== Def8 (Differentially expressed in FDCP 8), Mus musculus ==

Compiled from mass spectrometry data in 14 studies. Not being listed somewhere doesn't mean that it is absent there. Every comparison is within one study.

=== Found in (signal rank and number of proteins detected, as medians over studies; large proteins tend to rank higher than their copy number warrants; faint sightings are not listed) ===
retina [no. 3200 of 7300 (1 study)]
brain [no. 4300 of 11000 (1 study)]
embryonic fibroblasts [no. 4600 of 9000 (1 study)]
kidney [no. 4600 of 8100 (2 studies, 3800 to 5500)]
peritoneal macrophages [no. 4400 of 6800 (1 study)]
hepatoma cells [no. 5100 of 8600 (1 study)]
striatum [no. 5400 of 8800 (1 study)]
cortical neurons [no. 5400 of 8600 (1 study)]
podocytes [no. 5000 of 7400 (1 study)]
glomeruli [no. 5800 of 9700 (1 study)]
MIN6 cells [no. 5700 of 8300 (1 study)]
liver [no. 6600 of 11000 (1 study)]

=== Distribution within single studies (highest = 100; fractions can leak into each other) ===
brain 100, kidney 54, liver 31

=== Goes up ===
mouse Ba/F3 cells expressing FLT3-ITD with the insertion in the juxtamembrane domain; quizartinib (24 h) vs untreated: 1.6× (n=4)

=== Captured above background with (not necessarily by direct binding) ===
anti-HA pull-downs from immortalized mouse embryonic fibroblasts; LysoTag lysosome IP vs mock IP, VPS35 D620N: 9× (n=6)
anti-HA pull-downs from homozygous VPS35 D620N knock-in mouse embryonic fibroblasts; LysoTag lysosome IP vs mock IP: 4.7× (n=6)
biotinylated proteins captured from hippocampal CA1 pyramidal neurons of mice; Homer1 intrabody-TurboID vs control TurboID: quantified only in Homer1-TurboID (n=4)
anti-HA lysosome immunoprecipitates from mouse Neuro-2a neuroblastoma cells; TMEM192-3xHA anti-HA LysoIP vs untagged background, cells expressing human APOE3: 1600× (n=3)
anti-HA lysosome immunoprecipitates from mouse Neuro-2a neuroblastoma cells; TMEM192-3xHA anti-HA LysoIP vs untagged background, cells expressing human APOE4: 1000× (n=3)

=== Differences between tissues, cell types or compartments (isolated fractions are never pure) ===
Mus musculus; kidney vs brain: 1.9× lower (n=2)
Mus musculus; liver vs brain: 3.3× lower (n=2)